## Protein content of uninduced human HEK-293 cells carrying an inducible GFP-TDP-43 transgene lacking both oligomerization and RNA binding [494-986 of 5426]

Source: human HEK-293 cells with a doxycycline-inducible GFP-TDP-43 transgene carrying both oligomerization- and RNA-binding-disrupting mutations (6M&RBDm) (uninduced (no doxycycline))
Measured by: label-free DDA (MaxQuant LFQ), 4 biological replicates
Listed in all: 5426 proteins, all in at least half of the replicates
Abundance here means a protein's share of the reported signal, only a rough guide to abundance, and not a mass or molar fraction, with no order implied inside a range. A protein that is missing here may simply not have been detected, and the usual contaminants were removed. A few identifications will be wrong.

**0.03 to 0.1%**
ACAT2; ACIN1; ADSL; ALDH7A1; ANXA11; API5; ATP1B3; ATP5PB; BASP1; BOLA2; BUB3; CA2; CBX5; CCAR2; CDC37; CHORDC1.
COPB1; CSNK2A1/CSNK2A3; CTNNA1; DDX6; DEK; DHX15; DKC1; DNMT1; DST; ECHS1; EEA1; EIF3D; EIF3E; EIF4A3; EIF4H; ELAVL1.
ERP29; EWSR1; FHL1; FKBP1A; FTSJ3; FUBP3; GARS1; GSTP1; GTPBP4; HADHA; HARS1; HK1; HMGB2; HNRNPH3; HSP90AB2P; HYOU1.
KARS1; KLC1; LAP3; LBR; LETM1; MARCKSL1; MCM2; MCM6; MEX3D; MT-CO2; MYL12A/MYL12B/MYL9; NAA15; NUDT5; NUP93; PNN; PNP.
PPM1G; PSIP1; PSMB1; PSMD3; PUF60; RAB11B; RAB7A; RAD50; RBM4; RCC1; RCN2; RDX; RPA3; RPL14; RRBP1; RRP1B.
SKP1; SLC3A2; SLK; SMARCA5; SUGT1; TBCE; TFAM; THRAP3; TPT1; TTLL12; TXLNA; UBE2V1; UPF1; UQCRC2; USP5; VRK1.
WDR77; XRN2; YBX3; YWHAG; YWHAH.

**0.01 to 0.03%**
ABCF1; ABCF2; ACAA2; ACOT7; ACSL3; ACTL6A; ACTN1; ACTR1A; ACTR2; AFG3L2; AGPS; AHSA1; AK1.
AKR1A1; AKR1B1; ALDH1A2; ALDH2; ANP32E; AP1B1; APRT; ARCN1; ARF1/ARF3; ATAD3A; ATP2B1; ATP5F1D; ATP5PF.
ATP5PO; ATP6V1B2; ATXN2L; BAG2; BANF1; BAZ1B; BCAS2; BLMH; BOP1; BRIX1; BSG; BTF3L4; BZW1.
CACYBP; CARHSP1; CCAR1; CCDC124; CDC42; CHERP; CHMP4B; CIAPIN1; CIRBP; CISD2; CKMT1A; CLIC4; CLINT1.
CLTA; CLUH; CNDP2; CNOT1; CNP; CNPY2; COMT; COPB2; COPG1; COPS3; COPS4; CORO1C; CPNE3.
CPSF6; CRKL; CSK; CSNK2B; CTSD; CUL4B; CYB5R3; DBI; DBN1; DBNL; DCTN1; DCTPP1; DDAH1.
DDOST; DDT/DDTL; DDX18; DDX27; DDX42; DENR; DHX30; DIAPH1; DLAT; DNAJA2; DNAJB11; DNAJC8; DNAJC9.
DNM1L; DNM2; DNTTIP2; DPYSL3; DRG1; DTYMK; DYNLRB1; EBNA1BP2; ECPAS; EDC4; EDF1; EEF1A2; EIF3F.
EIF3H; EIF3J; EIF3K; EIF3M; EIF4B; EIF4G2; EIF5; EIF5B; EIF6; ELAC2; ELOB; ELOC; EMD.
ENSA; EPB41; EPB41L3; EPPK1; EPS15L1; ERP44; ESD; ESYT1; ETF1; ETFB; EXOSC10; FABP5; FAM50A.
FARSA; FAU; FDPS; FH; FSCN1; G6PD; GDI1; GEMIN5; GK/GK3; GLOD4; GNB1; GNG12; GNL3.
GOLGB1; GRPEL1; GRSF1; GSR; GTF2I; HADHB; HCFC1; HDGFL2; HEXB; HMGB3; HMGCS1; HMGN1; HNRNPUL1.
HNRNPUL2; HP1BP3; HSD17B10; HSD17B4; HSPA4L; HUWE1; IARS2; IDE; IDH3A; IDH3B; IDI1; IGF2BP3; IQGAP2.
ISOC1; ISYNA1; JPT2; KIF11; KPNA6; KRR1; LASP1; LIG3; LIMA1; LMAN1; LMAN2; LMNB2; LONP1.
LRPAP1; LRRC40; LRRC47; LUC7L3; MACF1; MAPK1; MCMBP; MDC1; ME2; METAP2; MPI; MRE11; MRPL12.
MSH2; MSH6; MSN; MTDH; MTPN; MTREX; MYCBP; NAA50; NAP1L4; NARS1; NAT10; NCAPD2; NCAPH.
NDUFA4; NENF; NHERF1; NKRF; NMT1; NOC3L; NOMO1; NSF; NSFL1C; NUCB2; NUFIP2; NUP133; NUP153.
NUP155; NUP214; OGT; OPA1; OTUB1; PABPN1; PACSIN2; PAFAH1B2; PAK2; PARN; PDAP1; PDCD11; PDHA1.
PDLIM1; PDLIM5; PDS5A; PFDN1; PFDN2; PFDN5; PFDN6; PGM1; PIN4; PITPNB; PITRM1; PLEC; PLXNA1.
POLR2A; PPAT; PPID; PPIF; PPP1CC; PPP1R9A; PPP2CB; PPP2R2A; PRDX5; PRMT1; PRPF40A; PRPF6; PRPS1.
PRPSAP2; PSAT1; PSMA2; PSMA3; PSMA4; PSMA6; PSMB2; PSMB5; PSMB7; PSMD12; PSMD13; PSMD4; PSMD6.
PSMD7; PSPC1; PTMA; PTPN11; PYGL; RAB10; RAB1A; RAC1/RAC2; RAD23B; RAE1; RAI14; RALY; RAP1B/RAP1BL.
RBM14; RBM28; RBM39; RCC2; RHOA; RIF1; RNPS1; RPA2; RPAP3; RPL18A; RPL22; RPL30; RPN2.
RPS15; RPS15A; RPS24; RPS26; RPS28; RRM1; RRP1; RRP12; RTRAF; RYR3; S100A11; SAE1; SAP18.
SARS1; SCP2; SDHA; SDHB; SEC13; SEPHS1; SEPTIN2; SEPTIN7; SERPINH1; SF1; SGTA; SLC1A5; SLC25A1.
SLC25A3; SMARCC1; SMS; SNAPC4; SNRPA; SNRPA1; SNRPD2; SNW1; SNX2; SNX6; SOD2; SPAG9; SRP14.
SRP54; SRRM1; SRSF11; STAU1; STK26; STUB1; SUPT5H; SUPT6H; SYAP1; TCEA1; TCERG1; TECR; TES.
TFRC; TIAL1; TIMM44; TIMM50; TMED10; TMX1; TOMM22; TOMM34; TOMM70; TOP2B; TPD52L2; TPM3; TPP2.
TRMT10C; TUBG1/TUBG2; TXNDC12; TXNDC17; TXNL1; U2SURP; UBE2D3; UBE2I; UBE2L3; UBTF; UHRF1; UQCRFS1/UQCRFS1P1; USO1.
USP14; USP7; UTP14A; VAPA; VAPB; VAT1; VBP1; VPS35; WARS1; WDR1; WDR12; XPNPEP1; YTHDF2.
ZFR; ZNF326.